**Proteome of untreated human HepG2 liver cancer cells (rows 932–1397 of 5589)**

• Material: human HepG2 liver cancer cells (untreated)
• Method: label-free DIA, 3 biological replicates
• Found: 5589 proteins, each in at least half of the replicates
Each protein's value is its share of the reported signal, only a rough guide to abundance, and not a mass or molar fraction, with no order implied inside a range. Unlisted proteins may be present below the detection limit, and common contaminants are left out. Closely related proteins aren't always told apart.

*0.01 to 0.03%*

| Gene | Name |
| --- | --- |
| A1CF | APOBEC1 complementation factor |
| ABCB1 | ATP-dependent translocase ABCB1 |
| ABHD10 | Palmitoyl-protein thioesterase ABHD10, mitochondrial |
| ACADS | Short-chain specific acyl-CoA dehydrogenase, mitochondrial |
| ACIN1 | Apoptotic chromatin condensation inducer in the nucleus |
| ACP1 | Low molecular weight phosphotyrosine protein phosphatase |
| ACSM2B | Acyl-coenzyme A synthetase ACSM2B, mitochondrial |
| ACSS1 | Acetyl-coenzyme A synthetase 2-like, mitochondrial |
| ACTL6A | Actin-like protein 6A |
| ACTR1B/ACTR1A | Beta-centractin |
| ADAR | Double-stranded RNA-specific adenosine deaminase |
| ADK | Adenosine kinase |
| AFG3L2 | Mitochondrial inner membrane m-AAA protease component AFG3L2 |
| AGRN | Agrin |
| AGT | Angiotensinogen |
| AK4 | Adenylate kinase 4, mitochondrial |
| ALDH5A1 | Succinate-semialdehyde dehydrogenase, mitochondrial |
| ALDH6A1 | Methylmalonate-semialdehyde/malonate-semialdehyde dehydrogenase [acylating], mitochondrial |
| ALG1 | Chitobiosyldiphosphodolichol beta-mannosyltransferase |
| ALG5 | Dolichyl-phosphate beta-glucosyltransferase |
| ANP32B | Acidic leucine-rich nuclear phosphoprotein 32 family member B |
| ANXA11 | Annexin A11 |
| AP1B1 | AP-1 complex subunit beta-1 |
| AP2A1 | AP-2 complex subunit alpha-1 |
| AP3B1 | AP-3 complex subunit beta-1 |
| API5 | Apoptosis inhibitor 5 |
| AQR | RNA helicase aquarius |
| ARF6 | ADP-ribosylation factor 6 |
| ARHGAP18 | Rho GTPase-activating protein 18 |
| ARL1 | ADP-ribosylation factor-like protein 1 |
| ARMCX3 | Armadillo repeat-containing X-linked protein 3 |
| ARMT1 | Damage-control phosphatase ARMT1 |
| ARPC1B | Actin-related protein 2/3 complex subunit 1B |
| ARRB1 | Beta-arrestin-1 |
| ASGR2 | Asialoglycoprotein receptor 2 |
| ASPH | Aspartyl/asparaginyl beta-hydroxylase |
| ATAD3A | ATPase family AAA domain-containing protein 3A |
| ATP5ME | ATP synthase F(0) complex subunit e, mitochondrial |
| ATP5PF | ATP synthase peripheral stalk subunit F6, mitochondrial |
| ATP6V1A | V-type proton ATPase catalytic subunit A |
| ATP6V1E1 | V-type proton ATPase subunit E 1 |
| ATP6V1G1 | V-type proton ATPase subunit G 1 |
| ATXN10 | Ataxin-10 |
| ATXN2L | Ataxin-2-like protein |
| B2M | Beta-2-microglobulin |
| BAG2 | BAG family molecular chaperone regulator 2 |
| BAX | Apoptosis regulator BAX |
| BLVRB | Flavin reductase (NADPH) |
| BOD1L1 | Biorientation of chromosomes in cell division protein 1-like 1 |
| BOP1 | Ribosome biogenesis protein BOP1 |
| BPNT1 | 3'(2'),5'-bisphosphate nucleotidase 1 |
| BRIX1 | Ribosome biogenesis protein BRX1 homolog |
| BUB3 | Mitotic checkpoint protein BUB3 |
| BZW2 | eIF5-mimic protein 1 |
| C4B | Complement C4-B |
| CALM1/CALM2/CALM3 | Calmodulin-1 |
| CCAR2 | Cell cycle and apoptosis regulator protein 2 |
| CCDC12 | Coiled-coil domain-containing protein 12 |
| CCNK | Cyclin-K |
| CCT6A | T-complex protein 1 subunit zeta |
| CD63 | CD63 antigen |
| CDC37 | Hsp90 co-chaperone Cdc37 |
| CDC5L | Cell division cycle 5-like protein |
| CDS2 | Phosphatidate cytidylyltransferase 2 |
| CERS2 | Ceramide synthase 2 |
| CFAP20 | Cilia- and flagella-associated protein 20 |
| CHCHD2 | Coiled-coil-helix-coiled-coil-helix domain-containing protein 2 |
| CHD4 | Chromodomain-helicase-DNA-binding protein 4 |
| CHDH | Choline dehydrogenase, mitochondrial |
| CIRBP | Cold-inducible RNA-binding protein |
| CLIC4 | Chloride intracellular channel protein 4 |
| CLINT1 | Clathrin interactor 1 |
| CLPP | ATP-dependent Clp protease proteolytic subunit, mitochondrial |
| CLU | Clusterin |
| CMPK1 | UMP-CMP kinase |
| CNBP | CCHC-type zinc finger nucleic acid binding protein |
| CNN3 | Calponin-3 |
| CNPY2 | Protein canopy homolog 2 |
| COBLL1 | Cordon-bleu protein-like 1 |
| COL18A1 | Collagen alpha-1(XVIII) chain |
| COQ8A | Atypical kinase COQ8A, mitochondrial |
| COX20 | Cytochrome c oxidase assembly protein COX20, mitochondrial |
| COX5B | Cytochrome c oxidase subunit 5B, mitochondrial |
| CPNE3 | Copine-3 |
| CPOX | Oxygen-dependent coproporphyrinogen-III oxidase, mitochondrial |
| CPPED1 | Serine/threonine-protein phosphatase CPPED1 |
| CPS1 | Carbamoyl-phosphate synthase [ammonia], mitochondrial |
| CPSF3 | Cleavage and polyadenylation specificity factor subunit 3 |
| CSDE1 | Cold shock domain-containing protein E1 |
| CSNK2B | Casein kinase II subunit beta |
| CSTF3 | Cleavage stimulation factor subunit 3 |
| CTPS1 | CTP synthase 1 |
| CTSA | Lysosomal protective protein |
| CTTN | Src substrate cortactin |
| CYP27A1 | Sterol 26-hydroxylase, mitochondrial |
| CYP4F2 | Cytochrome P450 4F2 |
| CYP51A1 | Lanosterol 14-alpha demethylase |
| DAP3 | Small ribosomal subunit protein mS29 |
| DARS2 | Aspartate--tRNA ligase, mitochondrial |
| DDB1 | DNA damage-binding protein 1 |
| DDT | D-dopachrome decarboxylase |
| DDX27 | Probable ATP-dependent RNA helicase DDX27 |
| DFFA | DNA fragmentation factor subunit alpha |
| DHX30 | ATP-dependent RNA helicase DHX30 |
| DIS3 | Exosome complex exonuclease RRP44 |
| DNAJA2 | DnaJ homolog subfamily A member 2 |
| DNAJC11 | DnaJ homolog subfamily C member 11 |
| DNAJC3 | DnaJ homolog subfamily C member 3 |
| DPM1 | Dolichol-phosphate mannosyltransferase subunit 1 |
| DPP3 | Dipeptidyl peptidase 3 |
| DSP | Desmoplakin |
| DTYMK | Thymidylate kinase |
| ECI1 | Enoyl-CoA delta isomerase 1, mitochondrial |
| EDF1 | Endothelial differentiation-related factor 1 |
| EHD1 | EH domain-containing protein 1 |
| EIF1B/EIF1 | Eukaryotic translation initiation factor 1b |
| EIF3D | Eukaryotic translation initiation factor 3 subunit D |
| EIF3E | Eukaryotic translation initiation factor 3 subunit E |
| EIF3K | Eukaryotic translation initiation factor 3 subunit K |
| EIF3M | Eukaryotic translation initiation factor 3 subunit M |
| EIF4G3/EIF4G1 | Eukaryotic translation initiation factor 4 gamma 3 |
| EIF5B | Eukaryotic translation initiation factor 5B |
| ELAVL1 | ELAV-like protein 1 |
| EMD | Emerin |
| EMG1 | Ribosomal RNA small subunit methyltransferase NEP1 |
| ENSEMBL:ENSBTAP00000032840 |  |
| EPS8L2 | Epidermal growth factor receptor kinase substrate 8-like protein 2 |
| ERGIC1 | Endoplasmic reticulum-Golgi intermediate compartment protein 1 |
| ETFB | Electron transfer flavoprotein subunit beta |
| ETHE1 | Persulfide dioxygenase ETHE1, mitochondrial |
| EWSR1 | RNA-binding protein EWS |
| EXOSC3 | Exosome complex component RRP40 |
| FABP5 | Fatty acid-binding protein 5 |
| FAF2 | FAS-associated factor 2 |
| FAM171A1 | Protein FAM171A1 |
| FAM210B | Protein FAM210B, mitochondrial |
| FAM98A | Protein FAM98A |
| FARP1 | FERM, ARHGEF and pleckstrin domain-containing protein 1 |
| FKBP10 | Peptidyl-prolyl cis-trans isomerase FKBP10 |
| FKBP2 | Peptidyl-prolyl cis-trans isomerase FKBP2 |
| FLOT1 | Flotillin-1 |
| FLOT2 | Flotillin-2 |
| FTCD | Formimidoyltransferase-cyclodeaminase |
| FUBP3 | Far upstream element-binding protein 3 |
| GALK1 | Galactokinase |
| GAR1 | H/ACA ribonucleoprotein complex subunit 1 |
| GARS1 | Glycine--tRNA ligase |
| GATD3 | Glutamine amidotransferase-like class 1 domain-containing protein 3, mitochondrial |
| GCN1 | Stalled ribosome sensor GCN1 |
| GET3 | ATPase GET3 |
| GK2 | Glycerol kinase 2 |
| GLDC | Glycine dehydrogenase (decarboxylating), mitochondrial |
| GLT8D1 | Glycosyltransferase 8 domain-containing protein 1 |
| GLUL | Glutamine synthetase |
| GNAS | Guanine nucleotide-binding protein G(s) subunit alpha isoforms short |
| GNB1 | Guanine nucleotide-binding protein G(I)/G(S)/G(T) subunit beta-1 |
| GNL1 | Guanine nucleotide-binding protein-like 1 |
| GNL3 | Guanine nucleotide-binding protein-like 3 |
| GOLGA2 | Golgin subfamily A member 2 |
| GPRC5C | G-protein coupled receptor family C group 5 member C |
| GRPEL1 | GrpE protein homolog 1, mitochondrial |
| GRWD1 | Glutamate-rich WD repeat-containing protein 1 |
| GSTM3 | Glutathione S-transferase Mu 3 |
| GSTT1 | Glutathione S-transferase theta-1 |
| GTPBP4 | GTP-binding protein 4 |
| HADH | Hydroxyacyl-coenzyme A dehydrogenase, mitochondrial |
| HAT1 | Histone acetyltransferase type B catalytic subunit |
| HEBP1 | Heme-binding protein 1 |
| HIBADH | 3-hydroxyisobutyrate dehydrogenase, mitochondrial |
| HLA-H/HLA-A/HLA-C | Putative HLA class I histocompatibility antigen, alpha chain H |
| HMGCL | Hydroxymethylglutaryl-CoA lyase, mitochondrial |
| HNMT | Histamine N-methyltransferase |
| HP1BP3 | Heterochromatin protein 1-binding protein 3 |
| HPD | 4-hydroxyphenylpyruvate dioxygenase |
| HS2ST1 | Heparan sulfate 2-O-sulfotransferase 1 |
| HSDL1 | Inactive hydroxysteroid dehydrogenase-like protein 1 |
| HTRA2 | Serine protease HTRA2, mitochondrial |
| ICAM1 | Intercellular adhesion molecule 1 |
| IDI1 | Isopentenyl-diphosphate Delta-isomerase 1 |
| IPO5 | Importin-5 |
| IPO7 | Importin-7 |
| IQGAP1 | Ras GTPase-activating-like protein IQGAP1 |
| IQGAP2 | Ras GTPase-activating-like protein IQGAP2 |
| ISYNA1 | Inositol-3-phosphate synthase 1 |
| ITPA | Inosine triphosphate pyrophosphatase |
| JAGN1 | Protein jagunal homolog 1 |
| JUP | Junction plakoglobin |
| KPNA2 | Importin subunit alpha-1 |
| KPNA3 | Importin subunit alpha-4 |
| KRR1 | KRR1 small subunit processome component homolog |
| KTN1 | Kinectin |
| LAD1 | Ladinin-1 |
| LAMB1 | Laminin subunit beta-1 |
| LARS1 | Leucine--tRNA ligase, cytoplasmic |
| LASP1 | LIM and SH3 domain protein 1 |
| LMO7 | LIM domain only protein 7 |
| LPCAT1 | Lysophosphatidylcholine acyltransferase 1 |
| LPCAT3 | Lysophospholipid acyltransferase 5 |
| LSM2 | U6 snRNA-associated Sm-like protein LSm2 |
| LSM4 | U6 snRNA-associated Sm-like protein LSm4 |
| LUZP1 | Leucine zipper protein 1 |
| LYPLA1 | Acyl-protein thioesterase 1 |
| MAGOH/MAGOHB | Protein mago nashi homolog |
| MAGT1 | Dolichyl-diphosphooligosaccharide--protein glycosyltransferase subunit MAGT1 |
| MAOB | Amine oxidase [flavin-containing] B |
| MAP4K4 | Mitogen-activated protein kinase kinase kinase kinase 4 |
| MARCKSL1 | MARCKS-related protein |
| MAT2A | S-adenosylmethionine synthase isoform type-2 |
| MCM2 | DNA replication licensing factor MCM2 |
| MCM3 | DNA replication licensing factor MCM3 |
| MCM5 | DNA replication licensing factor MCM5 |
| MCM7 | DNA replication licensing factor MCM7 |
| MDK | Midkine |
| ME2 | NAD-dependent malic enzyme, mitochondrial |
| MGME1 | Mitochondrial genome maintenance exonuclease 1 |
| MGST3 | Glutathione S-transferase 3, mitochondrial |
| MIPEP | Mitochondrial intermediate peptidase |
| MMUT | Methylmalonyl-CoA mutase, mitochondrial |
| MOGS | Mannosyl-oligosaccharide glucosidase |
| MOV10 | Helicase MOV-10 |
| MPST | 3-mercaptopyruvate sulfurtransferase |
| MRPL13 | Large ribosomal subunit protein uL13m |
| MRPL37 | Large ribosomal subunit protein mL37 |
| MRPL38 | Large ribosomal subunit protein mL38 |
| MRPL39 | Large ribosomal subunit protein mL39 |
| MRPL4 | Large ribosomal subunit protein uL4m |
| MRPL40 | Large ribosomal subunit protein mL40 |
| MRPL45 | Large ribosomal subunit protein mL45 |
| MRPL58 | Large ribosomal subunit protein mL62 |
| MRPS22 | Small ribosomal subunit protein mS22 |
| MRPS28 | Small ribosomal subunit protein bS1m |
| MRPS34 | Small ribosomal subunit protein mS34 |
| MRPS5 | Small ribosomal subunit protein uS5m |
| MRPS6 | Small ribosomal subunit protein bS6m |
| MRPS9 | Small ribosomal subunit protein uS9m |
| MRTO4 | mRNA turnover protein 4 homolog |
| MSH6 | DNA mismatch repair protein Msh6 |
| MTREX | Exosome RNA helicase MTR4 |
| MTX1 | Metaxin-1 |
| MVP | Major vault protein |
| MYO1C | Unconventional myosin-Ic |
| NADK2 | NAD kinase 2, mitochondrial |
| NAMPT | Nicotinamide phosphoribosyltransferase |
| NAP1L1 | Nucleosome assembly protein 1-like 1 |
| NAPA | Alpha-soluble NSF attachment protein |
| NARS2 | Asparaginyl-tRNA synthetase |
| NAT10 | RNA cytidine acetyltransferase |
| NCOA5 | Nuclear receptor coactivator 5 |
| NDUFA11 | NADH dehydrogenase [ubiquinone] 1 alpha subcomplex subunit 11 |
| NDUFA8 | NADH dehydrogenase [ubiquinone] 1 alpha subcomplex subunit 8 |
| NDUFB5 | NADH dehydrogenase [ubiquinone] 1 beta subcomplex subunit 5, mitochondrial |
| NDUFB9 | NADH dehydrogenase [ubiquinone] 1 beta subcomplex subunit 9 |
| NDUFS3 | NADH dehydrogenase [ubiquinone] iron-sulfur protein 3, mitochondrial |
| NEDD8 | Ubiquitin-like protein NEDD8 |
| NMT1 | Glycylpeptide N-tetradecanoyltransferase 1 |
| NOL6 | Nucleolar protein 6 |
| NOLC1 | Nucleolar and coiled-body phosphoprotein 1 |
| NPC1 | NPC intracellular cholesterol transporter 1 |
| NPM3 | Nucleoplasmin-3 |
| NUDT21 | Cleavage and polyadenylation specificity factor subunit 5 |
| NUP155 | Nuclear pore complex protein Nup155 |
| NUP160 | Nuclear pore complex protein Nup160 |
| NUP188 | Nucleoporin NUP188 |
| NUP205 | Nuclear pore complex protein Nup205 |
| NUP210 | Nuclear pore membrane glycoprotein 210 |
| NUP54 | Nucleoporin p54 |
| OAT | Ornithine aminotransferase, mitochondrial |
| OGFR | Opioid growth factor receptor |
| OS9 | Protein OS-9 |
| OTUB1 | Ubiquitin thioesterase OTUB1 |
| P3H1 | Prolyl 3-hydroxylase 1 |
| P4HA1 | Prolyl 4-hydroxylase subunit alpha-1 |
| P4HA2 | Prolyl 4-hydroxylase subunit alpha-2 |
| PAH | Phenylalanine-4-hydroxylase |
| PAPSS1 | Bifunctional 3'-phosphoadenosine 5'-phosphosulfate synthase 1 |
| PARK7 | Parkinson disease protein 7 |
| PBXIP1 | Pre-B-cell leukemia transcription factor-interacting protein 1 |
| PCBD1 | Pterin-4-alpha-carbinolamine dehydratase |
| PDCD6IP | Programmed cell death 6-interacting protein |
| PDXDC1 | Pyridoxal-dependent decarboxylase domain-containing protein 1 |
| PECR | Peroxisomal trans-2-enoyl-CoA reductase |
| PEG3 | Paternally-expressed gene 3 protein |
| PELP1 | Proline-, glutamic acid- and leucine-rich protein 1 |
| PES1 | Pescadillo homolog |
| PFKL | ATP-dependent 6-phosphofructokinase, liver type |
| PGAM5 | Serine/threonine-protein phosphatase PGAM5, mitochondrial |
| PGM3 | Phosphoacetylglucosamine mutase |
| PGRMC2 | Membrane-associated progesterone receptor component 2 |
| PHC2 | Polyhomeotic-like protein 2 |
| PHPT1 | 14 kDa phosphohistidine phosphatase |
| PKP2 | Plakophilin-2 |
| PLOD3 | Multifunctional procollagen lysine hydroxylase and glycosyltransferase LH3 |
| PLXNB2 | Plexin-B2 |
| PNN | Pinin |
| POFUT1 | GDP-fucose protein O-fucosyltransferase 1 |
| POLDIP3 | Polymerase delta-interacting protein 3 |
| POLR2H | DNA-directed RNA polymerases I, II, and III subunit RPABC3 |
| PON2 | Serum paraoxonase/arylesterase 2 |
| PPIG | Peptidyl-prolyl cis-trans isomerase G |
| PPP2R1A | Serine/threonine-protein phosphatase 2A 65 kDa regulatory subunit A alpha isoform |
| PPP4C | Serine/threonine-protein phosphatase 4 catalytic subunit |
| PRKAR2A | cAMP-dependent protein kinase type II-alpha regulatory subunit |
| PRMT5 | Protein arginine N-methyltransferase 5 |
| PRNP | Major prion protein |
| PSMA4 | Proteasome subunit alpha type-4 |
| PSMB3 | Proteasome subunit beta type-3 |
| PSMB4 | Proteasome subunit beta type-4 |
| PSMB7 | Proteasome subunit beta type-7 |
| PSMC5 | 26S proteasome regulatory subunit 8 |
| PSMD12 | 26S proteasome non-ATPase regulatory subunit 12 |
| PSMD6 | 26S proteasome non-ATPase regulatory subunit 6 |
| PSMD7 | 26S proteasome non-ATPase regulatory subunit 7 |
| PSME1 | Proteasome activator complex subunit 1 |
| PSME3 | Proteasome activator complex subunit 3 |
| PSMF1 | Proteasome inhibitor PI31 subunit |
| PTCD3 | Small ribosomal subunit protein mS39 |
| PTK7 | Inactive tyrosine-protein kinase 7 |
| PTPA | Serine/threonine-protein phosphatase 2A activator |
| PUM3 | Pumilio homolog 3 |
| PWP2 | Periodic tryptophan protein 2 homolog |
| QARS1 | Glutamine--tRNA ligase |
| QDPR | Dihydropteridine reductase |
| QNG1 | Queuosine 5'-phosphate N-glycosylase/hydrolase |
| QSOX2 | Sulfhydryl oxidase 2 |
| RAB18 | Ras-related protein Rab-18 |
| RAB1B | Ras-related protein Rab-1B |
| RAB4A | Ras-related protein Rab-4A |
| RAB5A | Ras-related protein Rab-5A |
| RAC1 | Ras-related C3 botulinum toxin substrate 1 |
| RANGAP1 | Ran GTPase-activating protein 1 |
| RAP1B/RAP1A | Ras-related protein Rap-1b |
| RBBP4 | Histone-binding protein RBBP4 |
| RBM25 | RNA-binding protein 25 |
| RBM3 | RNA-binding protein 3 |
| RBM4B/RBM4 | RNA-binding protein 4B |
| RDH14 | Retinol dehydrogenase 14 |
| REFSEQ:XP_001252647 |  |
| RFC2 | Replication factor C subunit 2 |
| ROCK2 | Rho-associated protein kinase 2 |
| RPIA | Ribose-5-phosphate isomerase |
| RPL38 | Large ribosomal subunit protein eL38 |
| RPL7L1 | Ribosomal protein uL30-like |
| RPS29 | Small ribosomal subunit protein uS14 |
| RRP12 | RRP12-like protein |
| RRP1B | Ribosomal RNA processing protein 1 homolog B |
| RSL24D1 | Probable ribosome biogenesis protein RLP24 |
| RTN3 | Reticulon-3 |
| RUVBL1 | RuvB-like 1 |
| RUVBL2 | RuvB-like 2 |
| SAMM50 | Sorting and assembly machinery component 50 homolog |
| SAP18 | Histone deacetylase complex subunit SAP18 |
| SAR1B | Small COPII coat GTPase SAR1B |
| SARDH | Sarcosine dehydrogenase, mitochondrial |
| SARS1 | Serine--tRNA ligase, cytoplasmic |
| SART1 | U4/U6.U5 tri-snRNP-associated protein 1 |
| SCAMP3 | Secretory carrier-associated membrane protein 3 |
| SCAMP4 | Secretory carrier-associated membrane protein 4 |
| SCARB1 | Scavenger receptor class B member 1 |
| SCARB2 | Lysosome membrane protein 2 |
| SCCPDH | Saccharopine dehydrogenase-like oxidoreductase |
| SCFD1 | Sec1 family domain-containing protein 1 |
| SDAD1 | Protein SDA1 homolog |
| SDF2 | Stromal cell-derived factor 2 |
| SEC62 | Translocation protein SEC62 |
| SEL1L | Protein sel-1 homolog 1 |
| SERF2 | Small EDRK-rich factor 2 |
| SERINC1 | Serine incorporator 1 |
| SERPINA5 | Plasma serine protease inhibitor |
| SERPINB1 | Leukocyte elastase inhibitor |
| SF3A1 | Splicing factor 3A subunit 1 |
| SF3A2 | Splicing factor 3A subunit 2 |
| SFT2D2 | Vesicle transport protein SFT2B |
| SGPL1 | Sphingosine-1-phosphate lyase 1 |
| SLC11A2 | Natural resistance-associated macrophage protein 2 |
| SLC16A1 | Monocarboxylate transporter 1 |
| SLC1A5 | Neutral amino acid transporter B(0) |
| SLC25A10 | Mitochondrial dicarboxylate carrier |
| SLC25A22 | Mitochondrial glutamate carrier 1 |
| SLC25A24 | Mitochondrial adenyl nucleotide antiporter SLC25A24 |
| SLC29A1 | Equilibrative nucleoside transporter 1 |
| SLC2A14 | Solute carrier family 2, facilitated glucose transporter member 14 |
| SLC30A1 | Proton-coupled zinc antiporter SLC30A1 |
| SLC39A7 | Zinc transporter SLC39A7 |
| SLC6A11 | Sodium- and chloride-dependent GABA transporter 3 |
| SMARCA5 | SWI/SNF-related matrix-associated actin-dependent regulator of chromatin subfamily A member 5 |
| SMU1 | WD40 repeat-containing protein SMU1 |
| SNRPA | U1 small nuclear ribonucleoprotein A |
| SNRPB2 | U2 small nuclear ribonucleoprotein B'' |
| SNX5 | Sorting nexin-5 |
| SOD1 | Superoxide dismutase [Cu-Zn] |
| SON | Protein SON |
| SPATS2L | SPATS2-like protein |
| SPCS3 | Signal peptidase complex subunit 3 |
| SPTLC1 | Serine palmitoyltransferase 1 |
| SQLE | Squalene monooxygenase |
| SRP72 | Signal recognition particle subunit SRP72 |
| SRRM1 | Serine/arginine repetitive matrix protein 1 |
| SRRT | Serrate RNA effector molecule homolog |
| SRSF4 | Serine/arginine-rich splicing factor 4 |
| SRSF9 | Serine/arginine-rich splicing factor 9 |
| SSBP1 | Single-stranded DNA-binding protein, mitochondrial |
| STIM1 | Stromal interaction molecule 1 |
| STRAP | Serine-threonine kinase receptor-associated protein |
| SUMO2 | Small ubiquitin-related modifier 2 |
| SYMPK | Symplekin |
| TACO1 | Translational activator of cytochrome c oxidase 1 |
| TAF15 | TATA-binding protein-associated factor 2N |
| TAP2 | Antigen peptide transporter 2 |
| TBCB | Tubulin-folding cofactor B |
| TBL2 | Transducin beta-like protein 2 |
| TBL3 | Transducin beta-like protein 3 |
| TBRG4 | FAST kinase domain-containing protein 4 |
| TCOF1 | Treacle protein |
| TGOLN2 | Trans-Golgi network integral membrane protein 2 |
| THBS1 | Thrombospondin-1 |
| THUMPD1 | THUMP domain-containing protein 1 |
| TIMM23 | Mitochondrial import inner membrane translocase subunit Tim23 |
| TIMM44 | Mitochondrial import inner membrane translocase subunit TIM44 |
| TIMP3 | Metalloproteinase inhibitor 3 |
| TLN1 | Talin-1 |
| TMBIM1 | Protein lifeguard 3 |
| TMED5 | Transmembrane emp24 domain-containing protein 5 |
| TMEM109 | Voltage-gated monoatomic cation channel TMEM109 |
| TMEM115 | Transmembrane protein 115 |
| TMEM165 | Putative divalent cation/proton antiporter TMEM165 |
| TMEM256 | Transmembrane protein 256 |
| TMEM97 | Sigma intracellular receptor 2 |
| TMX1 | Thioredoxin-related transmembrane protein 1 |
| TMX2 | Thioredoxin-related transmembrane protein 2 |
| TNS4 | Tensin-4 |
| TOMM20 | Mitochondrial import receptor subunit TOM20 homolog |
| TOMM22 | Mitochondrial import receptor subunit TOM22 homolog |
| TOMM34 | Mitochondrial import receptor subunit TOM34 |
| TPD52L2 | Tumor protein D54 |
| TPM3 | Tropomyosin alpha-3 chain |
| TPP1 | Tripeptidyl-peptidase 1 |
| TPR | Nucleoprotein TPR |
| TRIM25 | E3 ubiquitin/ISG15 ligase TRIM25 |
| TRMT10C | tRNA methyltransferase 10 homolog C |
| TTLL12 | Tubulin--tyrosine ligase-like protein 12 |
| TXNDC12 | Thioredoxin domain-containing protein 12 |
| TXNDC17 | Thioredoxin domain-containing protein 17 |
| TXNL1 | Thioredoxin-like protein 1 |
| TXNRD2 | Thioredoxin reductase 2, mitochondrial |
| UBA2 | SUMO-activating enzyme subunit 2 |
| UBAC2 | Ubiquitin-associated domain-containing protein 2 |
| UBE2D3/UBE2D2 | Ubiquitin-conjugating enzyme E2 D3 |
| UBE2V1/UBE2V2 | Ubiquitin-conjugating enzyme E2 variant 1 |
| UBXN4 | UBX domain-containing protein 4 |
| UFSP2 | Ufm1-specific protease 2 |
| USO1 | General vesicular transport factor p115 |
| UTP18 | U3 small nucleolar RNA-associated protein 18 homolog |
| UTP4 | U3 small nucleolar RNA-associated protein 4 homolog |
| UTP6 | U3 small nucleolar RNA-associated protein 6 homolog |
| VAMP8 | Vesicle-associated membrane protein 8 |
| VMP1 | Vacuole membrane protein 1 |
| VPS35 | Vacuolar protein sorting-associated protein 35 |
| WDFY1 | WD repeat and FYVE domain-containing protein 1 |
| WFS1 | Wolframin |
| XPO1 | Exportin-1 |
| XPO5 | Exportin-5 |
| XRN2 | 5'-3' exoribonuclease 2 |
| YBX3 | Y-box-binding protein 3 |
| ZC3H15 | Zinc finger CCCH domain-containing protein 15 |
| ZC3H18 | Zinc finger CCCH domain-containing protein 18 |
| ZC3HAV1 | Zinc finger CCCH-type antiviral protein 1 |